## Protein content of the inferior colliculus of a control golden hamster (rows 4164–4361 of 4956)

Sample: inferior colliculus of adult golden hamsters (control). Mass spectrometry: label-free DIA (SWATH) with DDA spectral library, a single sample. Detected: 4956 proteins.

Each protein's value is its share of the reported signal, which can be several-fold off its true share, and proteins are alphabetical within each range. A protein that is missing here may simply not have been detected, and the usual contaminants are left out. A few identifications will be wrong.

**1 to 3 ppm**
• A0A1U7Q6X5
• A0A1U7Q8M7
• A0A1U7QBP6
• A0A1U7QEH8
• A0A1U7QLY2
• A0A1U7QPK3
• A0A1U7QQZ5
• A0A1U7QRC2
• A0A1U7QRU6
• A0A1U7QVY0
• A0A1U7QY92
• A0A1U7R0L0
• A0A1U7R2H1
• A0A1U7R6H0
• A0A1U7RAA5
• A0A1U7RF94
• A0A1U7RGF9
• A0A1U7RKI4
• A0A1U8CAW3
• A0A1U8CB90
• A0A1U8CHN3
• A0A1U8CNV4
• A0A1U8CWG1
• A0A3Q0CBJ4
• A0A3Q0CD75
• A0A3Q0CDQ4
• A0A3Q0CFT8
• A0A3Q0CIJ1
• A0A3Q0CJV2
• A0A3Q0CKE9
• A0A3Q0CKP0
• A0A3Q0CL32
• A0A3Q0CMQ8
• A0A3Q0CMY9
• A0A3Q0CPW5
• A0A3Q0CQU8
• A0A3Q0CRA4
• A0A3Q0CRE9
• A0A3Q0CT60
• A0A3Q0CVY4
• A0A3Q0CWG9
• A0A3Q0CWZ2
• A0A3Q0CZB8
• A0A3Q0CZZ5
• A0A3Q0D201
• A0A3Q0D2E0
• A0A3Q0D2W5
• A0A3Q0D420
• A0A3Q0D4G6
• A0A3Q0D4P5
• A0A3Q0D6W4
• A0A3Q0D700
• A0A3Q0D761
• A0A3Q0D771
• A0A3Q0D860
• A0A3Q0D874
• A0A3Q0D8C7
• A0A3Q0D8E4
• A0A3Q0D8G9
• A0A3Q0D8V5
• A0A3Q0D8Y5
• A0A3Q0D9Q8
• A0A3Q0D9T8
• A0A3Q0DDL3
• A0A3Q0DEI7
• A0A3Q0DF85
• ABCB6 (ATP-binding cassette sub-family B member 6) [A0A125QXJ1]
• Ache (Carboxylic ester hydrolase) [A0A3Q0D7U7]
• Alg11 (GDP-Man:Man(3)GlcNAc(2)-PP-Dol alpha-1,2-mannosyltransferase) [A0A1U7R539]
• Arfgap3 (ADP-ribosylation factor GTPase-activating protein 3) [A0A1U7QGJ8]
• Arhgef10 (Rho guanine nucleotide exchange factor 10 isoform X2) [A0A1U8CQ65]
• Arhgef40 (LOW QUALITY PROTEIN: rho guanine nucleotide exchange factor 40) [A0A1U7R403]
• Arl10 (ADP-ribosylation factor-like protein 10) [A0A1U7QGA8]
• Asic1 (Acid-sensing ion channel 1) [A0A1U7QJB9]
• Aup1 (Lipid droplet-regulating VLDL assembly factor AUP1) [A0A1U7R2V1]
• Bet1 (BET1 homolog) [A0A1U7QX81]
• C2cd2 (C2 domain-containing protein 2 isoform X1) [A0A1U7QJY9]
• Ccdc85a (Coiled-coil domain-containing protein 85A isoform X3) [A0A1U8BSK3]
• Cdc42ep4 (Cdc42 effector protein 4) [A0A1U8BP14]
• Cdh5 (Cadherin-5) [A0A1U7QTB8]
• Cdv3 (Protein CDV3 homolog isoform X3) [A0A1U7QH12]
• Cmtr1 (Cap-specific mRNA (nucleoside-2'-O-)-methyltransferase 1) [A0A1U7R5K2]
• Cpsf4 (Cleavage and polyadenylation specificity factor subunit 4) [A0A1U7QVH1]
• Dennd4c (DENN domain-containing protein 4C isoform X2) [A0A1U7QHY4]
• Dhcr24 (Delta(24)-sterol reductase) [A0A1U7QSQ4]
• Dhx16 (Pre-mRNA-splicing factor ATP-dependent RNA helicase DHX16) [A0A1U8CTN9]
• Efnb2 (Ephrin-B2) [A0A1U7QEM0]
• Ehd2 (EH domain-containing protein 2) [A0A1U7RDJ6]
• Eif4ebp2 (LOW QUALITY PROTEIN: eukaryotic translation initiation factor 4E-binding protein 2) [A0A1U7Q6I2]
• Elmod1 (ELMO domain-containing protein 1 isoform X2) [A0A1U7QKQ0]
• Ephb1 (Ephrin type-B receptor 1) [A0A1U7Q7R5]
• Erbin (Erbin) [A0A3Q0CCK6]
• Ergic2 (Endoplasmic reticulum-Golgi intermediate compartment protein) [A0A1U8BXW0]
• Exd2 (Exonuclease 3'-5' domain-containing protein 2) [A0A1U7Q8F7]
• Exoc6 (Exocyst complex component) [A0A1U7Q2Q2]
• F6KPE1 (Urocortin)
• Fam3c (Protein FAM3C isoform X1) [A0A1U7R2F4]
• Fastkd2 (FAST kinase domain-containing protein 2, mitochondrial isoform X1) [A0A1U7QBX4]
• Fat4 (Protocadherin Fat 4) [A0A1U7QCX6]
• Fbxw11 (F-box/WD repeat-containing protein 11 isoform X2) [A0A1U7QGX7]
• Fkbp9 (peptidylprolyl isomerase) [A0A1U8CT94]
• Frrs1l (DOMON domain-containing protein FRRS1L) [A0A3Q0D232]
• Ggh (folate gamma-glutamyl hydrolase) [A0A1U7QF30]
• Gng10 (Guanine nucleotide-binding protein subunit gamma) [A0A1U7R3M4]
• Gpaa1 (GPI-anchor transamidase component GPAA1) [A0A1U7R4Z5]
• Gramd1a (Protein Aster-A isoform X2) [A0A1U7QVI3]
• Gramd1b (Protein Aster-B isoform X4) [A0A3Q0CPA2]
• Gulp1 (PTB domain-containing engulfment adapter protein 1) [A0A1U7R2R4]
• Hapln3 (Hyaluronan and proteoglycan link protein 3) [A0A1U8CEY2]
• Hid1 (Protein HID1 isoform X2) [A0A1U7QDD5]
• HP (Haptoglobin) [O35086]
• Htatip2 (Protein HTATIP2) [A0A1U7R0P0]
• Icam1 (Intercellular adhesion molecule 1) [A0A1U7QQC7]
• Ilvbl (2-hydroxyacyl-CoA lyase 2) [A0A1U7R0Z0]
• ITIH1 (Inter-alpha-trypsin inhibitor heavy chain H1) [P97278]
• Itm2b (Integral membrane protein 2) [A0A1U7QCI2]
• Josd2 (Josephin-2) [A0A1U7QS00]
• Kcnq2 (Potassium voltage-gated channel subfamily KQT member 2 isoform X15) [A0A1U7QAC6]
• Lamb1 (Laminin subunit beta-1) [A0A1U7QZD4]
• LGALS3BP (Galectin-3-binding protein) [P70117]
• Lhfpl3 (LHFPL tetraspan subfamily member 3 protein isoform X1) [A0A1U7QU11]
• LOC101830959 (CCHC-type zinc finger nucleic acid binding protein) [A0A1U7QFI7]
• LOC101832031 (Cytochrome c oxidase assembly factor 5) [A0A1U7QJU4]
• LOC101833365 (Poly(A) RNA polymerase, mitochondrial isoform X1) [A0A1U7RBD3]
• LOC101837563 (Ubiquitin carboxyl-terminal hydrolase) [A0A1U8CYH3]
• LOC101839163 (Cytochrome c oxidase assembly protein COX15 homolog) [A0A1U7Q5U4]
• Lpcat3 (Lysophospholipid acyltransferase 5) [A0A1U7Q6T4]
• Lrfn4 (Leucine-rich repeat and fibronectin type-III domain-containing protein 4) [A0A1U7Q2V6]
• Lrrtm2 (Leucine-rich repeat transmembrane neuronal protein 2) [A0A1U7Q619]
• Man2b2 (Alpha-mannosidase) [A0A1U8BWR3]
• Mbnl1 (Muscleblind-like protein 1 isoform X1) [A0A1U8CFR7]
• Mgrn1 (E3 ubiquitin-protein ligase) [A0A1U7QLZ3]
• Mpp7 (MAGUK p55 subfamily member 7) [A0A1U7R126]
• Mrps17 (Small ribosomal subunit protein uS17m) [A0A1U7R6K5]
• Mrps24 (28S ribosomal protein S24, mitochondrial) [A0A1U8D0T4]
• NAT2 (Arylamine N-acetyltransferase 2) [P50293]
• Nelfcd (Negative elongation factor C/D isoform X2) [A0A1U7QA99]
• Nenf (Neudesin) [A0A1U7QX66]
• Ngb (Neuroglobin) [A0A1U7QZ21]
• Ntng2 (Netrin-G2) [A0A1U7QT46]
• Ntrk1 (Tyrosine-protein kinase receptor) [A0A1U7QVU0]
• Nub1 (NEDD8 ultimate buster 1) [A0A1U7REV1]
• Nudt18 (8-oxo-dGDP phosphatase NUDT18) [A0A1U7QCJ5]
• Nup35 (Nucleoporin NUP53) [A0A1U7QFU2]
• Nup85 (Nuclear pore complex protein Nup85) [A0A1U7QL89]
• Nwd2 (NACHT and WD repeat domain-containing protein 2) [A0A1U7QW82]
• Panx2 (Pannexin) [A0A1U7Q9L5]
• Paqr8 (Membrane progestin receptor beta) [A0A1U8C489]
• Pcdh17 (Protocadherin-17 isoform X3) [A0A1U7QF47]
• Pdcd2 (Programmed cell death protein 2) [A0A1U7R0C9]
• Pigo (GPI ethanolamine phosphate transferase 3, catalytic subunit) [A0A1U8C6R3]
• Pigs (GPI transamidase component PIG-S) [A0A1U7QQF6]
• Pih1d1 (PIH1 domain-containing protein 1) [A0A1U8CV52]
• Pik3cb (Phosphatidylinositol 4,5-bisphosphate 3-kinase catalytic subunit beta isoform) [A0A1U7Q7Q6]
• Plekha1 (Pleckstrin homology domain-containing family A member 1 isoform X3) [A0A1U7QBV6]
• Ppm1l (Protein phosphatase 1L) [A0A1U7RCA4]
• Ppp1r1a (Protein phosphatase 1 regulatory subunit 1A) [A0A1U8BKK6]
• Prpf31 (U4/U6 small nuclear ribonucleoprotein Prp31) [A0A1U8CI84]
• Psmd10 (26S proteasome non-ATPase regulatory subunit 10) [A0A1U7QZJ3]
• Ranbp3 (Ran-binding protein 3) [A0A1U7R807]
• Rasal2 (Ras GTPase-activating protein nGAP isoform X4) [A0A1U7Q706]
• Rcan2 (Calcipressin-2 isoform X1) [A0A1U7QHF3]
• Rfk (Riboflavin kinase) [A0A1U7R5X4]
• S100a10 (Protein S100-A10) [A0A1U7QW51]
• Scamp4 (Secretory carrier-associated membrane protein) [A0A1U8CGD8]
• Serac1 (Protein SERAC1) [A0A1U7Q3K3]
• Serinc3 (Serine incorporator 3) [A0A1U7R0P9]
• Sf3b5 (Splicing factor 3B subunit 5) [A0A1U8D3M7]
• Shoc2 (Leucine-rich repeat protein SHOC-2) [A0A1U7Q5Q6]
• Slc12a6 (Solute carrier family 12 member 6 isoform X2) [A0A1U7QCK2]
• Slc14a1 (Urea transporter) [A0A1U7QD22]
• Slc25a40 (Mitochondrial glutathione transporter SLC25A40) [A0A1U8CHN0]
• Slc31a1 (Copper transport protein) [A0A1U7QUU1]
• Slitrk2 (SLIT and NTRK-like protein 2) [A0A1U8CNG0]
• Smad1 (Mothers against decapentaplegic homolog) [A0A1U7QNT0]
• Smpd3 (Sphingomyelin phosphodiesterase 3) [A0A1U7QLB9]
• Snrnp40 (U5 small nuclear ribonucleoprotein 40 kDa protein) [A0A1U7R293]
• Snx15 (Sorting nexin-15) [A0A1U7QAF2]
• Sphk2 (sphingosine kinase) [A0A1U7R333]
• Stag2 (Cohesin subunit SA) [A0A1U7R0C4]
• Stau1 (Double-stranded RNA-binding protein Staufen homolog 1) [A0A3Q0CXD7]
• Supt16h (FACT complex subunit) [A0A1U7REG4]
• Tfip11 (Tuftelin-interacting protein 11) [A0A1U7R1A0]
• Timmdc1 (Complex I assembly factor TIMMDC1, mitochondrial) [A0A1U7Q773]
• Tmem63c (Calcium permeable stress-gated cation channel 1 isoform X3) [A0A1U8CU69]
• Tnks1bp1 (182 kDa tankyrase-1-binding protein) [A0A1U7QFR6]
• Trappc14 (Trafficking protein particle complex subunit 14) [A0A3Q0D6K9]
• Trim72 (Tripartite motif-containing protein 72) [A0A1U7QBW8]
• Trmt11 (tRNA (guanine(10)-N(2))-methyltransferase TRMT11) [A0A1U7QE98]
• Tspan15 (Tetraspanin) [A0A1U7QQC9]
• Ttc37 (Tetratricopeptide repeat protein 37 isoform X1) [A0A1U7Q6I0]
• Uhrf1bp1 (UHRF1-binding protein 1 isoform X1) [A0A1U8CWG7]
• Usp31 (ubiquitinyl hydrolase 1) [A0A3Q0CW57]
• Vav3 (Guanine nucleotide exchange factor VAV3 isoform X2) [A0A1U7QPU3]
• Wwox (WW domain-containing oxidoreductase) [A0A1U7QFZ0]
• Ythdf1 (YTH domain-containing family protein) [A0A1U7QL99]
• Zbtb8os (Protein archease) [A0A1U7QI89]
• Zpr1 (Zinc finger protein ZPR1) [A0A1U7QCL8]